tnni2a.3 Troponin I type 2a (Skeletal, fast), tandem duplicate 3 isoform X1, Danio rerio

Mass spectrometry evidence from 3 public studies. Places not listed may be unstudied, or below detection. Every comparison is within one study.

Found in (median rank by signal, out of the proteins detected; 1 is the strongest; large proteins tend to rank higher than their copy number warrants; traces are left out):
- testis; rank 560 of 1100 (1 study)
- atrium; rank 2300 of 5300 (1 study)

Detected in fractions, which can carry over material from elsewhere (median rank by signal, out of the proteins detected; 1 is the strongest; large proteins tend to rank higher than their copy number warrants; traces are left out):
- skeletal muscle, mitochondria; rank 88 of 1100 (1 study)